## (Lyso)-N-acylphosphatidylethanolamine lipase (ABHD4), Homo sapiens [Q8TB40]

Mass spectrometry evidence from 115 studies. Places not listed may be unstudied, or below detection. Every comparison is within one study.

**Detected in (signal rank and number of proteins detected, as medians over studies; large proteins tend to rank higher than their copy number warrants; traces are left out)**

  pheochromocytoma cells [#1600 of 3600 (1 study)]
  brain [#2400 of 6300 (1 study)]
  platelets [#2000 of 3800 (2 studies, 1900 to 2100)]
  NCI-H2030 cells [#2900 of 6200 (1 study)]
  thoracic aorta [#3200 of 6800 (1 study)]
  Caco-2 cells [#3300 of 7100 (2 studies, 2500 to 4200)]
  embryoid bodies [#3900 of 9500 (1 study)]
  blood platelets [#2800 of 4100 (1 study)]
  induced hepatocytes [#3400 of 5900 (1 study)]
  iPSC-derived astrocytes [#3800 of 6800 (2 studies, 3100 to 4600)]
  cultured adipocytes [#3600 of 6000 (1 study)]
  cortical organoids [#3300 of 4900 (1 study)]
  HepG2 cells [#4300 of 7900 (8 studies, middle half 3400 to 5200)]
  A-498 cells [#4100 of 7400 (1 study)]
  induced pluripotent stem cells [#4300 of 8000 (6 studies, 3900 to 5500)]
  LNCaP cells [#3900 of 6600 (3 studies, 3800 to 4200)]
  iPSC-derived retinal pigment epithelium [#4300 of 7600 (1 study)]
  Caco-2 cells (Homo sapiens with Severe acute respiratory syndrome coronavirus 2) [#4300 of 7400 (1 study)]
  A549 cells [#4300 of 7300 (5 studies, 3900 to 4800)]
  white matter [#4200 of 6900 (1 study)]
  embryonic stem cells [#4800 of 9000 (1 study)]
  mesangial cells [#4200 of 6800 (1 study)]
  jejunal enterocytes [#4100 of 6200 (1 study)]
  glioma stem cells [#4400 of 7000 (1 study)]
  NCI-H929 cells [#4900 of 8500 (1 study)]
  MDA-MB-231 cells [#5100 of 9300 (5 studies, 3300 to 6400)]
  retinal pigment epithelium [#4600 of 7100 (1 study)]
  JJN-3 cells [#5000 of 8400 (1 study)]
  LM2 cells [#4700 of 7400 (1 study)]
  glioblastoma [#5000 of 8300 (2 studies, 3200 to 6700)]
  OPM-2 cells [#5000 of 8100 (1 study)]
  Merkel cell carcinoma xenograft tumor (Homo sapiens with Mus musculus) [#5800 of 11000 (1 study)]
  ARPE-19 cells [#5200 of 8300 (1 study)]
  HEK293T cells [#5200 of 8200 (2 studies, 3900 to 6500)]
  lung [#5400 of 8800 (1 study)]
  kidney tubular epithelial cells [#5600 of 9200 (1 study)]
  articular chondrocytes [#5000 of 7200 (1 study)]
  medulloblastoma [#5300 of 8200 (1 study)]
  medulloblastoma tumor [#5400 of 8300 (1 study)]
  foreskin fibroblasts [#5700 of 9000 (1 study)]
  iPSC-derived cardiomyocytes [#6300 of 11000 (1 study)]
  D283 Med cells [#5900 of 9600 (1 study)]
  NCI-H660 cells [#6000 of 9500 (1 study)]
  PSN1 cells [#6100 of 8900 (1 study)]
  Huh7 cells [#7000 of 11000 (1 study)]
  prostate cancer cells [#6600 of 9600 (1 study)]

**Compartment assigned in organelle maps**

  cytosol [NCI-H727 cells]

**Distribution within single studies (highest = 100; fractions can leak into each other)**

  pleura cancer cell lines 100, biliary tract cancer cell lines 99, liver cancer cell lines 79, prostate cancer cell lines 71, down to endometrium cancer cell lines 38
  SK-BR-3 cells 100, HCC1954 cells 85, HCC1187 cells 70, HCC70 cells 69, down to BT-549 cells 39
  ALL-PO cells 100, SUP-B15 cells 57, SEM cells 50, NALL-1 cells 50, down to MOLT-4 cells 11
  fractions of MDA-MB-231 cells: motile vesicles 100, blebbisomes 50, large extracellular vesicles 28, small extracellular vesicles 21

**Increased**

  riboflavin-deficient vs 1 µM riboflavin medium, 144 h — human A375 melanoma cells — 3.3-fold (n=5)
  gefitinib (24 h) vs untreated, both with control siRNA — human A431 epidermoid carcinoma cells — 1.3-fold (n=3)
  gefitinib (48 h) vs untreated, both with control siRNA — human A431 epidermoid carcinoma cells — 1.3-fold (n=3)
  adrenocortical tumour vs normal adrenal tissue — adrenal gland tissue from children — 1.5-fold (n=32)
  TGS1 knockdown vs control shRNA — human acute myeloid leukaemia cells — 2.7-fold (n=3)
  LPS (24 h) vs untreated — differentiated polarized monolayers of human ARPE-19 cells — 1.5-fold (n=3)
  osteogenic induction for 14 days vs growth medium (day 0), mock control cells — human ASC/TERT1 adipose-derived mesenchymal stem cells carrying an empty vector — 2.1-fold (n=3)
  20 µM E2 vs untreated — human BT474 breast cancer cells — 2.6-fold (n=4)
  covalent PIN1 inhibitor CL41 vs DMSO — cultured human cells — 4.2-fold (n=2)
  covalent PIN1 inhibitor CL71 vs DMSO — cultured human cells — 3.3-fold (n=2)
  covalent PIN1 inhibitor CL74 vs DMSO — cultured human cells — 3.3-fold (n=2)
  rosiglitazone vs solvent control — adipocytes differentiated in culture from stromal vascular fraction cells of human subcutaneous adipose tissue — 1.6-fold (n=7)
  orthochromatic stage vs polychromatophilic stage — FACS-sorted erythroid cells from in vitro differentiation of human CD34+ hematopoietic stem and progenitor cells — 2.1-fold (n=4)
  gefitinib-resistant HCC827/GR vs parental HCC827 — human HCC827 lung adenocarcinoma cells — 1.5-fold (n=3)
  auxin-induced UPF1 depletion (12 h) vs DMSO — human HCT116 cells with auxin-inducible degron-tagged UPF1 — 4.1-fold (n=3)
  auxin-induced UPF1 depletion (15 h) vs DMSO — human HCT116 cells with auxin-inducible degron-tagged UPF1 — 5.5-fold (n=5)
  auxin-induced UPF1 depletion (18 h) vs DMSO — human HCT116 cells with auxin-inducible degron-tagged UPF1 — 5.6-fold (n=5)
  auxin-induced UPF1 depletion (24 h) vs DMSO — human HCT116 cells with auxin-inducible degron-tagged UPF1 — 7.8-fold (n=4)
  MLN4924 (2 µM, 24 h) vs DMSO — human HEK293T cells — 1.5-fold (n=3)
  chronic heat stress 39 °C for 1 day vs 37 °C, wild type — human HEK293T cells — 1.9-fold (n=3)
  chronic heat stress 39 °C for 4 days vs 37 °C, wild type — human HEK293T cells — 2-fold (n=3)
  chronic heat stress 39 °C for 4 days vs 37 °C, Hsp90α knockout — human HEK293T cells — 3.4-fold (n=3)
  chronic heat stress 39 °C for 4 days vs 37 °C, Hsp90β knockout — human HEK293T cells — 2.1-fold (n=3)
  14 days on 3D PDMS scaffolds vs day 0 — CD34-positive hematopoietic stem cells from mobilized peripheral blood of healthy donors, expanded in vitro — 1.7-fold (n=4)
  Torin2 (24 h) vs DMSO — human HMC3 microglial cells — 1.7-fold (n=3)
  elesclomol with CuCl2 vs vehicle (DMSO) — human HT-1080 fibrosarcoma cells — 3.3-fold (n=3)
  RSL3 vs vehicle (DMSO) — human HT-1080 fibrosarcoma cells — 3.5-fold (n=3)
  PHD2 and GSTP1 double knockout vs control — human HT29 colorectal cancer cells — 1.8-fold (n=3)
  replicative senescent vs proliferative, both ATP-supplemented — NP-40-insoluble fraction of human IMR90 lung fibroblasts — 2-fold (n=4)
  Inflachromene (5 days) vs untreated — proliferative early-passage human IMR90 lung fibroblasts — 1.7-fold (n=3)
  DMAG-17 (3 days) vs untreated — proliferative early-passage human IMR90 lung fibroblasts — 2.5-fold (n=3)
  serum starvation (0.01% FBS, 1 day) vs complete medium — proliferative early-passage human IMR90 lung fibroblasts — 2.4-fold (n=3)
  hydrogen peroxide (2 h, lysed 24 h later) vs untreated — proliferative early-passage human IMR90 lung fibroblasts — 1.8-fold (n=3)
  8 uM Bortezomib (4 h) vs untreated, proliferative cells — human IMR90 lung fibroblasts — 1.7-fold (n=4)
  8 uM Bortezomib (4 h) vs untreated, senescent cells — human IMR90 lung fibroblasts — 1.7-fold (n=4)
  induced hepatocytes vs iPSCs, both control — induced hepatocytes differentiated from human iPSCs in culture vs human induced pluripotent stem cells — 1.5-fold (n=5)
  day 21 of differentiation vs day 0 iPSCs — human Ff-I01 iPSCs differentiated into hepatocyte-like cells in 2D culture — 2.3-fold (n=3)
  basal-out suspension culture vs Matrigel culture, both in differentiation medium for 6 days — human jejunal enteroids derived from adult stem cells — 2.5-fold (n=4)
  apical-out suspension culture vs Matrigel culture, both in differentiation medium for 6 days — human jejunal enteroids derived from adult stem cells — 4-fold (n=4)
  hepatocellular carcinoma tumor vs adjacent non-tumor tissue — liver tissue from patients with hepatocellular carcinoma — 1.8-fold (n=124)
  TGFb vs serum-free medium alone — human LX2 hepatic stellate cells — 1.6-fold (n=3)
  TGF-β1 vs untreated — human LX-2 hepatic stellate cell line lysates — 2.4-fold (n=6)
  FGF2 (24 h) vs control — human MCF-7 breast cancer cells — quantified only in FGF2 24 h (n=3)
  FGF4 (24 h) vs control — human MCF-7 breast cancer cells — quantified only in FGF4 24 h (n=3)
  long-term estrogen-deprived (LTED) cells in their own estrogen-free medium vs parental cells in normal medium — human MCF7 breast cancer cells — 1.8-fold (n=3)
  long-term estrogen deprivation vs parental regular medium — human MCF7 breast cancer cells — 2.3-fold (n=3)
  cisplatin-resistant vs cisplatin-sensitive — human MDA-MB-231 triple-negative breast cancer cells — 1.6-fold (n=3)
  palbociclib (7 days) vs DMSO, in serum-containing medium — human MDA-MB-231 breast cancer cells — 1.8-fold (n=2)
  palbociclib (7 days) vs DMSO, serum-free medium for the last 24 h — human MDA-MB-231 breast cancer cells — 1.6-fold (n=3)
  β-boswellic acid (50 µM, 48 h) vs untreated — human PC-3 prostate cancer cells — 2.1-fold (n=3)
  day 8 vs day 0 of neuronal induction, 2D culture — human ReNcell neural stem cells differentiated into neurons — 1.8-fold (n=2)
  day 18 vs day 0 of neuronal induction, 2D culture — human ReNcell neural stem cells differentiated into neurons — 2.2-fold (n=2)
  day 3 vs day 0 of neuronal induction, 3D culture — human ReNcell neural stem cells differentiated into neurons — 1.9-fold (n=2)
  day 8 vs day 0 of neuronal induction, 3D culture — human ReNcell neural stem cells differentiated into neurons — 1.9-fold (n=2)
  day 18 vs day 0 of neuronal induction, 3D culture — human ReNcell neural stem cells differentiated into neurons — 2.2-fold (n=2)
  CTCF degradation by IAA (48 h) vs untreated — human SEM B-cell acute lymphoblastic leukemia cells carrying an auxin-inducible degron on CTCF — 1.5-fold (n=3)
  10 µM TBBPA vs DMSO (4 days) — in vitro differentiated human SGBS adipocytes — 4.1-fold (n=4)
  10 µM TBBPS vs DMSO (4 days) — in vitro differentiated human SGBS adipocytes — 2.2-fold (n=4)
  10 µM TCBPA vs DMSO (4 days) — in vitro differentiated human SGBS adipocytes — 4.3-fold (n=4)
  10 µM TBBPA vs DMSO (8 days) — in vitro differentiated human SGBS adipocytes — 5.3-fold (n=4); this study has 3 more such comparisons
  differentiation for 10 days vs undifferentiated, wild type — human SH-SY5Y neuroblastoma cells — 6.9-fold (n=3)
  EZH2 inhibitor vs DMSO — human SU-DHL-6 diffuse large B cell lymphoma cells — 1.8-fold (n=4)
  DOT1L inhibitor plus EZH2 inhibitor vs DMSO — human SU-DHL-6 diffuse large B cell lymphoma cells — 1.8-fold (n=4)
  hypoxia vs normoxia, both at pH 6.4 — human SW1222 colorectal cancer cells — 3.2-fold (n=3)
  acidic pH 6.4 vs pH 7.4, both in hypoxia — human SW1222 colorectal cancer cells — 2.3-fold (n=3)
  PMA-differentiated M0 macrophages vs undifferentiated THP-1 monocytes — PMA-differentiated human THP-1 macrophages vs human THP-1 cells — 4.6-fold (n=3)
  EL133 vs DMSO — human U2OS cells — 3.8-fold (n=4)
  Bardoxolone vs DMSO — human U2OS cells — 2-fold (n=4)
  EL133 vs Bardoxolone — human U2OS cells — 1.9-fold (n=4)
  TBXT-inhibiting DARPin D4 vs control DARPin E3_5, both with non-targeting sgRNA — human UM-Chor1 chordoma cells expressing Cas9 — 1.5-fold (n=3)
  100 mM ethanol for 48 h vs untreated — human VL-17A cells (HepG2 derivative overexpressing alcohol dehydrogenase and CYP2E1) — 1.5-fold (n=5)

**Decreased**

  22Rv1 prostate cancer cells vs benign RWPE-1 cells, both in MEM — human 22Rv1 prostate cancer cells vs human RWPE-1 benign prostate epithelial cells — 4.3-fold (n=3)
  IFN-beta deltaS13 10x vs mock — human A549 lung epithelial cells carrying an ISG15-promoter Renilla reporter (AIR cells) — 1.8-fold (n=3)
  SARS-CoV-2 infection (24 h) vs uninfected — human A549-ACE2 cells — 1.4-fold (n=2)
  embryoid body differentiation vs undifferentiated stem cells — embryoid bodies differentiated from human H9 embryonic stem cells vs human H9 embryonic stem cells — 1.4-fold (n=3)
  embryoid body differentiation vs undifferentiated stem cells — embryoid bodies differentiated from human HS980 embryonic stem cells vs human HS980 embryonic stem cells — 1.6-fold (n=3)
  narciclasine (24 h) vs DMSO — human HMC3 microglial cells — 2.3-fold (n=3)
  day 6 vs day 0 of neuronal differentiation — H9 human embryonic stem cells differentiating into induced neurons by NGN2 induction — 1.7-fold (n=2)
  day 8 vs day 0 of neuronal differentiation — H9 human embryonic stem cells differentiating into induced neurons by NGN2 induction — 1.6-fold (n=2)
  day 10 vs day 0 of neuronal differentiation — H9 human embryonic stem cells differentiating into induced neurons by NGN2 induction — 1.6-fold (n=2)
  day 12 vs day 0 of neuronal differentiation — H9 human embryonic stem cells differentiating into induced neurons by NGN2 induction — 1.7-fold (n=2)
  day 14 of neuronal induction vs undifferentiated iPSCs — human iPSC-derived cells carrying doxycycline-inducible NGN2, cultured feeder-free — 3.5-fold (n=3)
  passage 0 vs day 17 of differentiation — human induced pluripotent stem cells differentiated into keratinocytes in culture — 2.2-fold (n=5)
  day 3 of neuronal differentiation vs undifferentiated iPSCs — human KOLF2.1J iPSCs differentiated into neurons in culture — 3.7-fold (n=5)
  day 7 of neuronal differentiation vs undifferentiated iPSCs — human KOLF2.1J iPSCs differentiated into neurons in culture — 5.9-fold (n=5)
  day 10 of neuronal differentiation vs undifferentiated iPSCs — human KOLF2.1J iPSCs differentiated into neurons in culture — 5.6-fold (n=5)
  day 14 of neuronal differentiation vs undifferentiated iPSCs — human KOLF2.1J iPSCs differentiated into neurons in culture — 6.9-fold (n=5); this study has 2 more such comparisons
  large cell neuroendocrine carcinoma vs adenocarcinoma — early-stage non-small cell lung cancer tumours — 1.3-fold (n=10)
  E14 (1 µM, 18 h) vs DMSO — human MM.1S multiple myeloma cells — 2-fold (n=4)
  IFN-γ (24 h) vs no IFN-γ, both with negative control siRNA — human NCI-H1944 lung adenocarcinoma cells — 1.4-fold (n=3)
  IFN-γ (48 h) vs no IFN-γ, both with negative control siRNA — human NCI-H1944 lung adenocarcinoma cells — 1.4-fold (n=3)
  IFN-γ (24 h) vs no IFN-γ, both with PTP4A1 siRNA — human NCI-H1944 lung adenocarcinoma cells — 1.3-fold (n=3)
  PC3 prostate cancer cells vs benign RWPE-1 cells, both in MEM — human PC3 prostate cancer cells vs human RWPE-1 benign prostate epithelial cells — 1.9-fold (n=3)
  12 h after enzymatic dissociation vs undissociated monolayer — human induced pluripotent stem cell-derived retinal pigment epithelium monolayers — 1.4-fold (n=3)
  48 h after enzymatic dissociation vs undissociated monolayer — human induced pluripotent stem cell-derived retinal pigment epithelium monolayers — 1.6-fold (n=3)
  KSFM vs MEM culture medium in RWPE-1 cells — human RWPE-1 benign prostate epithelial cells — 2.3-fold (n=3)

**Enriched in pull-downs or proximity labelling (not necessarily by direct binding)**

  1 µM XO44 probe vs no probe (DMSO only) — XO44 probe pull-downs from human MV4-11 cells — quantified only in Probe only (n=2)

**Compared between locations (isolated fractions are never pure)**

  foreskin fibroblasts vs H9 embryonic stem cells — Homo sapiens — 1.4-fold lower (n=3)
  MoVes vs small EVs — extracellular vesicles from human MDA-MB-231 breast cancer cells — 4.8-fold higher (n=3)